Guanine nucleotide-binding protein G(I)/G(S)/G(T) subunit beta-1 (Gnb1), Rattus norvegicus [P54311]

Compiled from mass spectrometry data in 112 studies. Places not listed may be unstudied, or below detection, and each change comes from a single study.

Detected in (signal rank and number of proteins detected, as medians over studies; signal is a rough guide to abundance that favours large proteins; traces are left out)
- retina [no. 5 of 520 (2 studies)]
- medial amygdala [no. 44 of 4500 (1 study)]
- cerebral cortex [no. 47 of 3900 (1 study)]
- frontal cortex [no. 96 of 5800 (2 studies, 59 to 130)]
- brain [no. 79 of 3200 (9 studies, middle half 76 to 120)]
- nucleus accumbens [no. 130 of 5900 (2 studies, 15 to 250)]
- hippocampus [no. 110 of 4000 (11 studies, middle half 65 to 190)]
- cerebellum molecular layer [no. 130 of 5100 (1 study)]
- spinal cord [no. 160 of 6200 (3 studies, 130 to 250)]
- trigeminal ganglion [no. 170 of 4800 (1 study)]
- cerebellar white matter [no. 170 of 4900 (1 study)]
- spinal dorsal horn [no. 100 of 1700 (1 study)]
- lateral septum [no. 170 of 3800 (1 study)]
- cochlea [no. 130 of 2000 (1 study)]
- neocortex [no. 170 of 3300 (1 study)]
- visual cortex [no. 130 of 1900 (1 study)]
- lung [no. 220 of 5100 (3 studies, 160 to 610)]
- cortical neurons [no. 230 of 3300 (2 studies, 72 to 390)]
- cultured neuronal cells [no. 320 of 6300 (1 study)]
- bone marrow mesenchymal stromal cells [no. 390 of 7300 (1 study)]
- medial prefrontal cortex [no. 310 of 4500 (1 study)]
- right atrium [no. 420 of 5700 (1 study)]
- left atrium [no. 420 of 5600 (1 study)]
- neurointermediate lobe of pituitary [no. 490 of 7400 (2 studies, 480 to 500)]
- colon [no. 270 of 1800 (1 study)]
- cardiac fibroblasts [no. 360 of 2800 (1 study)]
- cardiomyocyte-neuron co-culture [no. 360 of 2500 (1 study)]
- spleen [no. 370 of 2600 (1 study)]
- tendon [no. 110 of 220 (1 study)]
- left ventricle [no. 640 of 5400 (1 study)]
- atrial cardiomyocytes [no. 620 of 4400 (1 study)]
- periodontal ligament [no. 230 of 600 (1 study)]
- NR8383 cells [no. 600 of 3700 (2 studies, 470 to 730)]
- kidney [no. 630 of 4000 (6 studies, 330 to 830)]
- heart [no. 670 of 4000 (11 studies, middle half 500 to 1100)]
- C6 cells [no. 340 of 1100 (2 studies, 230 to 450)]
- glomerulus [no. 860 of 6200 (1 study)]
- right ventricle [no. 640 of 3200 (2 studies, 630 to 650)]
- primitive heart tube [no. 990 of 7100 (1 study)]
- skeletal muscle [no. 610 of 2600 (2 studies, 460 to 760)]
- testis [no. 680 of 3000 (4 studies, 340 to 780)]
- INS-1E cells [no. 1300 of 10000 (1 study)]
- heart primordium [no. 1100 of 7200 (1 study)]
- cardiomyocytes [no. 740 of 3500 (4 studies, 480 to 960)]
- submandibular gland [no. 890 of 4700 (1 study)]
- ovary [no. 640 of 2400 (1 study)]
- thymus [no. 820 of 3800 (1 study)]
- INS-1 cells [no. 1100 of 5000 (1 study)]
- biotube graft [no. 680 of 1600 (1 study)]
- heart ventricle [no. 820 of 2100 (1 study)]
- muscle [no. 690 of 1400 (1 study)]
- oligodendrocyte precursor cells [no. 1100 of 3400 (1 study)]
- blood [no. 750 of 1400 (1 study)]
- plantaris muscle [no. 690 of 1100 (1 study)]
- urine [no. 910 of 1900 (1 study)]
- liver [no. 1200 of 3300 (12 studies, middle half 1000 to 1500)]
- kidney tubules [no. 1700 of 5900 (1 study)]
- astrocytes [no. 1000 of 2200 (2 studies, 390 to 1700)]
- PC12 cells [no. 1500 of 3700 (2 studies, 940 to 2000)]
- NR8383 macrophages [no. 870 of 1300 (1 study)]
- heart left ventricle [no. 1400 of 3300 (4 studies, 560 to 2700)]
- R28 cells [no. 1800 of 4200 (1 study)]
- INS-1 832/13 cells [no. 1800 of 3200 (1 study)]

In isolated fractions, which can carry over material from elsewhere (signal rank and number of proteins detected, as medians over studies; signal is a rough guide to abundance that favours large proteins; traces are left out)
- frontal cortex, synaptosomes [no. 37 of 6700 (1 study)]
- striatum, membranes [no. 34 of 2400 (1 study)]
- cultured neurons, membranes [no. 46 of 2300 (1 study)]
- hippocampus, synaptosomes [no. 74 of 2100 (1 study)]
- hippocampus, synaptoneurosomes [no. 150 of 3800 (1 study)]
- prefrontal cortex, synaptosomes [no. 110 of 1800 (1 study)]
- brain, synaptic vesicles [no. 130 of 2300 (2 studies, 130 to 140)]
- cultured neuronal cells, culture medium [no. 160 of 2900 (1 study)]
- PC12 cells, culture medium [no. 130 of 1600 (2 studies, 88 to 160)]
- prefrontal cortex, synaptosol [no. 98 of 850 (1 study)]
- cardiomyocytes, membranes and myofilaments [no. 130 of 1500 (1 study)]
- prefrontal cortex, cytosol [no. 160 of 1200 (1 study)]
- forebrain, nucleus [no. 210 of 850 (1 study)]
- INS-1E cells, membranes [no. 860 of 9300 (1 study)]
- spermatids, manchette [no. 370 of 1700 (1 study)]
- INS-1E cells, nucleus [no. 960 of 9300 (1 study)]
- NCI-H358 cells in decellularized lung scaffold, extracellular matrix extract (Homo sapiens with Rattus norvegicus) [no. 680 of 3000 (1 study)]
- L6 myoblasts, membranes [no. 1600 of 6200 (1 study)]

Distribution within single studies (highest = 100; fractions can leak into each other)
- brain 100, lung 20, spleen 11, kidney 10, down to liver 4
- lung 100, kidney 61, testis 46, skeletal muscle 36
- brain 100, kidney 14, testis 12, liver 5
- fractions of INS-1E cells: nucleus 100, membranes 75, whole 50, cytoplasm 4

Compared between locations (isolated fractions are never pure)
- Rattus norvegicus brain | synaptic vesicle fraction vs synaptosome fraction | 2.2x lower (n=3)
- Rattus norvegicus | brain vs liver | 18x higher (n=3)
- Rattus norvegicus | cardiac fibroblasts vs cardiomyocytes | 1.6x higher (n=3)
- Rattus norvegicus INS-1E cells | cytoplasm vs total lysate | 15x lower (n=3)
- Rattus norvegicus INS-1E cells | nucleus vs total lysate | 1.9x higher (n=3)
- Rattus norvegicus | kidney vs liver | 2.3x higher (n=3)
- Rattus norvegicus | tubules vs glomeruli, after ex vivo perifusion | 2.5x lower (n=3)
- Rattus norvegicus | liver vs brain | 28x lower (n=8, technical repeats)
- Rattus norvegicus | lung vs kidney | 1.5x higher (n=4)
- Rattus norvegicus | skeletal muscle vs liver, both fresh frozen | 3.7x higher (n=4)
- heart tissue of rats | right atrium vs right ventricle | 1.6x higher (n=3)
- Rattus norvegicus | leg muscle vs kidney | 1.5x lower (n=4)
- Rattus norvegicus | testis vs liver, both fresh frozen | 3.9x higher (n=4)
- Rattus norvegicus | testis vs liver | 2.2x higher (n=3)